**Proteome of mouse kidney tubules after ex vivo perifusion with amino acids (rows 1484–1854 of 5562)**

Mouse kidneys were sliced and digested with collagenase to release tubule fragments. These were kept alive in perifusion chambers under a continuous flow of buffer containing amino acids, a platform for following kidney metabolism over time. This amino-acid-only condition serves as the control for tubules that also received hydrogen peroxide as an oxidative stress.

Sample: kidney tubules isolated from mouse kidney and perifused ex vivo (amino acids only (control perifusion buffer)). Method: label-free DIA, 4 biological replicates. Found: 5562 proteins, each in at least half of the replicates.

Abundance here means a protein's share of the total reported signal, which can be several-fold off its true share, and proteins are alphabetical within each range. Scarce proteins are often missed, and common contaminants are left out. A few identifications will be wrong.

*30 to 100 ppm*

| gene name | name |
| --- | --- |
| A1cf | APOBEC1 complementation factor |
| Aars1 | Alanine--tRNA ligase, cytoplasmic |
| Abca3 | Phospholipid-transporting ATPase ABCA3 |
| Abcc2 | ATP-binding cassette sub-family C member 2 |
| Abce1 | ATP-binding cassette sub-family E member 1 |
| Acaa1b | 3-ketoacyl-CoA thiolase B, peroxisomal |
| Acbd3 | Golgi resident protein GCP60 |
| Ace | Angiotensin-converting enzyme |
| Ace2 | Angiotensin-converting enzyme 2 |
| Acin1 | Apoptotic chromatin condensation inducer in the nucleus |
| Acp1 | Low molecular weight phosphotyrosine protein phosphatase |
| Acss3 | Acyl-CoA synthetase short-chain family member 3, mitochondrial |
| Actn1 | Alpha-actinin-1 |
| Acyp2 | Acylphosphatase-2 |
| Adck5 | Uncharacterized aarF domain-containing protein kinase 5 |
| Agfg1 | Arf-GAP domain and FG repeat-containing protein 1 |
| Ak1 | Adenylate kinase isoenzyme 1 |
| Anxa1 | Annexin A1 |
| Ap1m1 | AP-1 complex subunit mu-1 |
| Ap2a1 | AP-2 complex subunit alpha-1 |
| Arf6 | ADP-ribosylation factor 6 |
| Arhgef28 | Rho guanine nucleotide exchange factor 28 |
| Arl6ip5 | PRA1 family protein 3 |
| Armc1 | Armadillo repeat-containing protein 1 |
| Armc10 | Armadillo repeat-containing protein 10 |
| Arpc1b | Actin-related protein 2/3 complex subunit 1B |
| Arpc5l | Actin-related protein 2/3 complex subunit 5-like protein |
| Aspa | Aspartoacylase |
| Asph | Aspartyl/asparaginyl beta-hydroxylase |
| Atic | Bifunctional purine biosynthesis protein ATIC |
| Atp6v0a1 | V-type proton ATPase 116 kDa subunit a 1 |
| Atpaf1 | ATP synthase mitochondrial F1 complex assembly factor 1 |
| Baiap2 | BAR/IMD domain-containing adapter protein 2 |
| Bckdk | Branched-chain alpha-ketoacid dehydrogenase kinase |
| Bid | BH3-interacting domain death agonist |
| Blvrb | Flavin reductase (NADPH) |
| C9orf72 | Guanine nucleotide exchange factor C9orf72 homolog |
| Ca15 | Carbonic anhydrase 15 |
| Calml4 | Calmodulin-like protein 4 |
| Cand1 | Cullin-associated NEDD8-dissociated protein 1 |
| Cavin1 | Caveolae-associated protein 1 |
| Cbs | Cystathionine beta-synthase |
| Ccdc47 | PAT complex subunit CCDC47 |
| Ccdc51 | Mitochondrial potassium channel |
| Ccz1 | Vacuolar fusion protein CCZ1 homolog |
| Cd63 | CD63 antigen |
| Cdhr2 | Cadherin-related family member 2 |
| Cebpzos | Protein CEBPZOS |
| Ces1e | Carboxylesterase 1E |
| Cfl2 | Cofilin-2 |
| Chd4 | Chromodomain-helicase-DNA-binding protein 4 |
| Clcc1 | Chloride channel CLIC-like protein 1 |
| Clip4 | CAP-Gly domain-containing linker protein 4 |
| Cluh | Clustered mitochondria protein homolog |
| Col1a2 | Collagen alpha-2(I) chain |
| Col4a2 | Collagen alpha-2(IV) chain |
| Cops3 | COP9 signalosome complex subunit 3 |
| Cops4 | COP9 signalosome complex subunit 4 |
| Cops5 | COP9 signalosome complex subunit 5 |
| Copz1 | Coatomer subunit zeta-1 |
| Coq6 | Ubiquinone biosynthesis monooxygenase COQ6, mitochondrial |
| Coro1c | Coronin-1C |
| Cox7a2l | Cytochrome c oxidase subunit 7A2-like, mitochondrial |
| Cpq | Carboxypeptidase Q |
| Cpsf6 | Cleavage and polyadenylation specificity factor subunit 6 |
| Crip2 | Cysteine-rich protein 2 |
| Csrp1 | Cysteine and glycine-rich protein 1 |
| Cst3 | Cystatin-C |
| Cstf2 | Cleavage stimulation factor subunit 2 |
| Ctsa | Lysosomal protective protein |
| Ctsb | Cathepsin B |
| Cyb5r1 | NADH-cytochrome b5 reductase 1 |
| Cyp2d26 | Cytochrome P450 2D26 |
| Cyp2j11 | Cytochrome P450, family 2, subfamily j, polypeptide 11 |
| Dad1 | Dolichyl-diphosphooligosaccharide--protein glycosyltransferase subunit DAD1 |
| Dap3 | Small ribosomal subunit protein mS29 |
| Dcakd | Dephospho-CoA kinase domain-containing protein |
| Dek | Protein DEK |
| Dhodh | Dihydroorotate dehydrogenase (quinone), mitochondrial |
| Dhrs3 | Short-chain dehydrogenase/reductase 3 |
| Dhrs7b | Dehydrogenase/reductase SDR family member 7B |
| Dnajb11 | DnaJ homolog subfamily B member 11 |
| Dnajc3 | DnaJ homolog subfamily C member 3 |
| Dpysl2 | Dihydropyrimidinase-related protein 2 |
| Dtymk | Thymidylate kinase |
| Eef1e1 | Eukaryotic translation elongation factor 1 epsilon-1 |
| Efhd2 | EF-hand domain-containing protein D2 |
| Efr3a | Protein EFR3 homolog A |
| Eftud2 | 116 kDa U5 small nuclear ribonucleoprotein component |
| Ehd4 | EH domain-containing protein 4 |
| Eif2a | Eukaryotic translation initiation factor 2A |
| Eif3f | Eukaryotic translation initiation factor 3 subunit F |
| Eif3g | Eukaryotic translation initiation factor 3 subunit G |
| Eif3h | Eukaryotic translation initiation factor 3 subunit H |
| Emb | Embigin |
| Emc8 | ER membrane protein complex subunit 8 |
| Eml2 | Echinoderm microtubule-associated protein-like 2 |
| Enpp3 | Ectonucleotide pyrophosphatase/phosphodiesterase family member 3 |
| Epb41l1 | Band 4.1-like protein 1 |
| Epb41l5 | Band 4.1-like protein 5 |
| Ephx1 | Epoxide hydrolase 1 |
| Eps15 | Epidermal growth factor receptor substrate 15 |
| Eps8 | Epidermal growth factor receptor kinase substrate 8 |
| Etf1 | Eukaryotic peptide chain release factor subunit 1 |
| Etfrf1 | Electron transfer flavoprotein regulatory factor 1 |
| Exoc8 | Exocyst complex component 8 |
| Faah | Fatty-acid amide hydrolase 1 |
| Far1 | Fatty acyl-CoA reductase 1 |
| Farp2 | FERM, ARHGEF and pleckstrin domain-containing protein 2 |
| Fastkd2 | FAST kinase domain-containing protein 2, mitochondrial |
| Fbl | rRNA 2'-O-methyltransferase fibrillarin |
| Fga | Fibrinogen alpha chain |
| Fgg | Fibrinogen gamma chain |
| Fhl1 | Four and a half LIM domains protein 1 |
| Flot1 | Flotillin-1 |
| Flot2 | Flotillin-2 |
| Folr1 | Folate receptor alpha |
| Foxred1 | FAD-dependent oxidoreductase domain-containing protein 1 |
| G3bp2 | Ras GTPase-activating protein-binding protein 2 |
| G6pdx | Glucose-6-phosphate 1-dehydrogenase X |
| Galk1 | Galactokinase |
| Galnt1 | Polypeptide N-acetylgalactosaminyltransferase 1 |
| Galnt3 | Polypeptide N-acetylgalactosaminyltransferase 3 |
| Gcsh | Glycine cleavage system H protein, mitochondrial |
| Gfer | FAD-linked sulfhydryl oxidase ALR |
| Gm4952 | Glycine N-acyltransferase-like protein |
| Gmpr | GMP reductase 1 |
| Gna11 | Guanine nucleotide-binding protein subunit alpha-11 |
| Gna13 | Guanine nucleotide-binding protein subunit alpha-13 |
| Gnai1 | Guanine nucleotide-binding protein G(i) subunit alpha-1 |
| Gnb1 | Guanine nucleotide-binding protein G(I)/G(S)/G(T) subunit beta-1 |
| Gnpat | Dihydroxyacetone phosphate acyltransferase |
| Golga2 | Golgin subfamily A member 2 |
| Gorasp2 | Golgi reassembly-stacking protein 2 |
| Gprin3 | G protein-regulated inducer of neurite outgrowth 3 |
| Gps1 | COP9 signalosome complex subunit 1 |
| Gsk3a | Glycogen synthase kinase-3 alpha |
| Gsr | Glutathione reductase, mitochondrial |
| Gtf3c4 | General transcription factor 3C polypeptide 4 |
| Hars1 | Histidine--tRNA ligase, cytoplasmic |
| Hars2 | Histidine--tRNA ligase, mitochondrial |
| Hdac6 | Protein deacetylase HDAC6 |
| Hdgfl2 | Hepatoma-derived growth factor-related protein 2 |
| Hdhd2 | Haloacid dehalogenase-like hydrolase domain-containing protein 2 |
| Hdhd5 | Haloacid dehalogenase-like hydrolase domain-containing 5 |
| Hexb | Beta-hexosaminidase subunit beta |
| Hgs | Hepatocyte growth factor-regulated tyrosine kinase substrate |
| Hnrnpul1 | Heterogeneous nuclear ribonucleoprotein U-like protein 1 |
| Hspa12a | Heat shock 70 kDa protein 12A |
| Htatip2 | Protein HTATIP2 |
| Htra2 | Serine protease HTRA2, mitochondrial |
| Hycc2 | Hyccin 2 |
| Iars1 | Isoleucine--tRNA ligase, cytoplasmic |
| Ide | Insulin-degrading enzyme |
| Ilf3 | Interleukin enhancer-binding factor 3 |
| Ipo7 | Importin-7 |
| Isyna1 | Inositol-3-phosphate synthase 1 |
| Itga1 | Integrin alpha-1 |
| Itgav | Integrin alpha-V |
| Itpa | Inosine triphosphate pyrophosphatase |
| Iyd | Iodotyrosine deiodinase 1 |
| Klk1 | Kallikrein-1 |
| Kyat3 | Kynurenine--oxoglutarate transaminase 3 |
| Lamtor2 | Ragulator complex protein LAMTOR2 |
| Lamtor3 | Ragulator complex protein LAMTOR3 |
| Lclat1 | Lysocardiolipin acyltransferase 1 |
| Letmd1 | LETM1 domain-containing protein 1 |
| Lin7a | Protein lin-7 homolog A |
| Lin7c | Protein lin-7 homolog C |
| Lsm8 | U6 snRNA-associated Sm-like protein LSm8 |
| Manf | Mesencephalic astrocyte-derived neurotrophic factor |
| Maob | Amine oxidase [flavin-containing] B |
| Map7 | Ensconsin |
| Mapre3 | Microtubule-associated protein RP/EB family member 3 |
| Mars1 | Methionine--tRNA ligase, cytoplasmic |
| Mat2a | S-adenosylmethionine synthase isoform type-2 |
| Mcat | Malonyl-CoA-acyl carrier protein transacylase, mitochondrial |
| Mcts1 | Malignant T-cell-amplified sequence 1 |
| Metap2 | Methionine aminopeptidase 2 |
| Mgst3 | Glutathione S-transferase 3, mitochondrial |
| Misp3 | MISP family member 3 |
| Mogs | Mannosyl-oligosaccharide glucosidase |
| Mri1 | Methylthioribose-1-phosphate isomerase |
| Mrpl13 | Large ribosomal subunit protein uL13m |
| Mrpl15 | Large ribosomal subunit protein uL15m |
| Mrpl3 | Large ribosomal subunit protein uL3m |
| Mrpl32 | Large ribosomal subunit protein bL32m |
| Mrpl37 | Large ribosomal subunit protein mL37 |
| Mrpl39 | Large ribosomal subunit protein mL39 |
| Mrpl4 | Large ribosomal subunit protein uL4m |
| Mrpl43 | Large ribosomal subunit protein mL43 |
| Mrpl53 | Large ribosomal subunit protein mL53 |
| Mrps14 | Small ribosomal subunit protein uS14m |
| Mrps23 | Small ribosomal subunit protein mS23 |
| Mrps28 | Small ribosomal subunit protein bS1m |
| Mrps34 | Small ribosomal subunit protein mS34 |
| Mrps6 | Small ribosomal subunit protein bS6m |
| Mta2 | Metastasis-associated protein MTA2 |
| Mtfp1 | Mitochondrial fission process protein 1 |
| Mtnd4 | NADH-ubiquinone oxidoreductase chain 4 |
| Mup8 | Major urinary protein 8 |
| Mvp | Major vault protein |
| Myh11 | Myosin-11 |
| Myo5b | Unconventional myosin-Vb |
| Myorg | Myogenesis-regulating glycosidase |
| Naa15 | N-alpha-acetyltransferase 15, NatA auxiliary subunit |
| Naga | Alpha-N-acetylgalactosaminidase |
| Nap1l4 | Nucleosome assembly protein 1-like 4 |
| Napsa | Napsin-A |
| Naxe | NAD(P)H-hydrate epimerase |
| Nckap1 | Nck-associated protein 1 |
| Ndufb6 | NADH dehydrogenase [ubiquinone] 1 beta subcomplex subunit 6 |
| Nedd4 | E3 ubiquitin-protein ligase NEDD4 |
| Nemf | Ribosome quality control complex subunit NEMF |
| Neu1 | Sialidase-1 |
| Nif3l1 | NIF3-like protein 1 |
| Nln | Neurolysin, mitochondrial |
| Nlrx1 | NLR family member X1 |
| Nmt1 | Glycylpeptide N-tetradecanoyltransferase 1 |
| Nudt12 | NAD-capped RNA hydrolase NUDT12 |
| Numa1 | Nuclear mitotic apparatus protein 1 |
| Odr4 | Protein odr-4 homolog |
| Otub1 | Ubiquitin thioesterase OTUB1 |
| Palld | Palladin |
| Paqr9 | Membrane progesterone receptor epsilon |
| Parl | Presenilin-associated rhomboid-like protein, mitochondrial |
| Pdk1 | [Pyruvate dehydrogenase (acetyl-transferring)] kinase isozyme 1, mitochondrial |
| Pex10 | Peroxisome biogenesis factor 10 |
| Pfdn2 | Prefoldin subunit 2 |
| Pfdn5 | Prefoldin subunit 5 |
| Pgam5 | Serine/threonine-protein phosphatase PGAM5, mitochondrial |
| Pgp | Glycerol-3-phosphate phosphatase |
| Pgrmc2 | Membrane-associated progesterone receptor component 2 |
| Phgdh | D-3-phosphoglycerate dehydrogenase |
| Pitpnb | Phosphatidylinositol transfer protein beta isoform |
| Plaa | Phospholipase A-2-activating protein |
| Plec | Plectin |
| Pmm2 | Phosphomannomutase 2 |
| Pnpla8 | Calcium-independent phospholipase A2-gamma |
| Pnpo | Pyridoxine-5'-phosphate oxidase |
| Ppm1a | Protein phosphatase 1A |
| Ppp6c | Serine/threonine-protein phosphatase 6 catalytic subunit |
| Prdx4 | Peroxiredoxin-4 |
| Prpf40a | Pre-mRNA-processing factor 40 homolog A |
| Prps1 | Ribose-phosphate pyrophosphokinase 1 |
| Prrc1 | Protein PRRC1 |
| Psmb2 | Proteasome subunit beta type-2 |
| Psmb4 | Proteasome subunit beta type-4 |
| Psme2 | Proteasome activator complex subunit 2 |
| Ptcd3 | Small ribosomal subunit protein mS39 |
| Puf60 | Poly(U)-binding-splicing factor PUF60 |
| Purb | Transcriptional regulator protein Pur-beta |
| Pxmp4 | Peroxisomal membrane protein 4 |
| Pycr3 | Pyrroline-5-carboxylate reductase 3 |
| Pyroxd2 | Pyridine nucleotide-disulfide oxidoreductase domain-containing protein 2 |
| Rab1a | Ras-related protein Rab-1A |
| Rab21 | Ras-related protein Rab-21 |
| Rab22a | Ras-related protein Rab-22A |
| Rab2a | Ras-related protein Rab-2A |
| Rab6a | Ras-related protein Rab-6A |
| Rabac1 | Prenylated Rab acceptor protein 1 |
| Rabgap1l | Rab GTPase-activating protein 1-like |
| Rad23a | UV excision repair protein RAD23 homolog A |
| Raly | RNA-binding protein Raly |
| Rangap1 | Ran GTPase-activating protein 1 |
| Rbbp4 | Histone-binding protein RBBP4 |
| Rbm47 | RNA-binding protein 47 |
| Rdh13 | Retinol dehydrogenase 13 |
| Rdh14 | Retinol dehydrogenase 14 |
| Rdh16f2 | Cis-retinol/3alpha hydroxysterol short-chain dehydrogenase-like protein |
| Ren1 | Renin-1 |
| Rhot1 | Mitochondrial Rho GTPase 1 |
| Rnh1 | Ribonuclease inhibitor |
| Rpl12 | Large ribosomal subunit protein uL11 |
| Rpl32 | Large ribosomal subunit protein eL32 |
| Rpl36a | Large ribosomal subunit protein eL42 |
| Rps21 | Small ribosomal subunit protein eS21 |
| Rps24 | Small ribosomal subunit protein eS24 |
| Rras | Ras-related protein R-Ras |
| Rras2 | Ras-related protein R-Ras2 |
| Rsu1 | Ras suppressor protein 1 |
| S100a10 | Protein S100-A10 |
| Safb2 | Scaffold attachment factor B2 |
| Sbds | Ribosome maturation protein SBDS |
| Sccpdh | Saccharopine dehydrogenase-like oxidoreductase |
| Scfd1 | Sec1 family domain-containing protein 1 |
| Sco2 | Protein SCO2 homolog, mitochondrial |
| Scpep1 | Retinoid-inducible serine carboxypeptidase |
| Scrib | Protein scribble homolog |
| Scrn2 | Secernin-2 |
| Sec23a | Protein transport protein Sec23A |
| Sec23ip | SEC23-interacting protein |
| Serpina1b | Alpha-1-antitrypsin 1-2 |
| Sf3b3 | Splicing factor 3B subunit 3 |
| Sfxn3 | Sideroflexin-3 |
| Sgpp1 | Sphingosine-1-phosphate phosphatase 1 |
| Skic2 | Superkiller complex protein 2 |
| Slc12a6 | Solute carrier family 12 member 6 |
| Slc23a1 | Solute carrier family 23 member 1 |
| Slc25a23 | Mitochondrial adenyl nucleotide antiporter SLC25A23 |
| Slc2a2 | Solute carrier family 2, facilitated glucose transporter member 2 |
| Slc33a1 | Acetyl-coenzyme A transporter 1 |
| Slc5a1 | Sodium/glucose cotransporter 1 |
| Slc67a1 | Solute carrier family 22 member 18 |
| Slc6a6 | Sodium- and chloride-dependent taurine transporter |
| Slco1a6 | Solute carrier organic anion transporter family member 1A6 |
| Slco3a1 | Solute carrier organic anion transporter family member 3A1 |
| Slirp | SRA stem-loop-interacting RNA-binding protein, mitochondrial |
| Smc1a | Structural maintenance of chromosomes protein 1A |
| Snrnp200 | U5 small nuclear ribonucleoprotein 200 kDa helicase |
| Snrpa | U1 small nuclear ribonucleoprotein A |
| Snrpa1 | U2 small nuclear ribonucleoprotein A' |
| Snrpf | Small nuclear ribonucleoprotein F |
| Snx12 | Sorting nexin-12 |
| Snx29 | Sorting nexin-29 |
| Snx4 | Sorting nexin-4 |
| Snx9 | Sorting nexin-9 |
| Son | Protein SON |
| Spag9 | C-Jun-amino-terminal kinase-interacting protein 4 |
| Srp14 | Signal recognition particle 14 kDa protein |
| Srp72 | Signal recognition particle subunit SRP72 |
| Srsf2 | Serine/arginine-rich splicing factor 2 |
| Srsf4 | Serine/arginine-rich splicing factor 4 |
| Stard10 | START domain-containing protein 10 |
| Stip1 | Stress-induced-phosphoprotein 1 |
| Stx4 | Syntaxin-4 |
| Stxbp3 | Syntaxin-binding protein 3 |
| Tbl1x | F-box-like/WD repeat-containing protein TBL1X |
| Tf | Serotransferrin |
| Tha1 | L-threonine aldolase |
| Thoc5 | THO complex subunit 5 homolog |
| Timm21 | Mitochondrial import inner membrane translocase subunit Tim21 |
| Tln2 | Talin-2 |
| Tmem102 | Transmembrane protein 102 |
| Tmem106b | Transmembrane protein 106B |
| Tmem109 | Voltage-gated monoatomic cation channel TMEM109 |
| Tmem135 | Transmembrane protein 135 |
| Tmem254 | Transmembrane protein 254 |
| Tmem256 | Transmembrane protein 256 |
| Tmx2 | Thioredoxin-related transmembrane protein 2 |
| Tnpo3 | Transportin-3 |
| Tomm40 | Mitochondrial import receptor subunit TOM40 homolog |
| Tomm40l | Mitochondrial import receptor subunit TOM40B |
| Tpcn1 | Two pore calcium channel protein 1 |
| Tpr | Nucleoprotein TPR |
| Trappc13 | Trafficking protein particle complex subunit 13 |
| Trappc3 | Trafficking protein particle complex subunit 3 |
| Trim25 | E3 ubiquitin/ISG15 ligase TRIM25 |
| Tsfm | Elongation factor Ts, mitochondrial |
| Tsg101 | Tumor susceptibility gene 101 protein |
| Ttc36 | Tetratricopeptide repeat protein 36 |
| Ttll12 | Tubulin--tyrosine ligase-like protein 12 |
| Tubb5 | Tubulin beta-5 chain |
| Txndc5 | Thioredoxin domain-containing protein 5 |
| Ubap2l | Ubiquitin-associated protein 2-like |
| Ubfd1 | Ubiquitin domain-containing protein UBFD1 |
| Ubxn1 | UBX domain-containing protein 1 |
| Ufc1 | Ubiquitin-fold modifier-conjugating enzyme 1 |
| Ufm1 | Ubiquitin-fold modifier 1 |
| Ugt3a1 | UDP-glucuronosyltransferase 3A1 |
| Umps | Uridine 5'-monophosphate synthase |
| Ush1c | Harmonin |
| Vps33a | Vacuolar protein sorting-associated protein 33A |
| Vps4b | Vacuolar protein sorting-associated protein 4B |
| Xrcc1 | DNA repair protein XRCC1 |
| Yars1 | Tyrosine--tRNA ligase, cytoplasmic |
| Yes1 | Tyrosine-protein kinase Yes |
| Yme1l1 | ATP-dependent zinc metalloprotease YME1L1 |
| Zmpste24 | CAAX prenyl protease 1 homolog |
| Znf207 | BUB3-interacting and GLEBS motif-containing protein ZNF207 |
| Znf318 | Zinc finger protein 318 |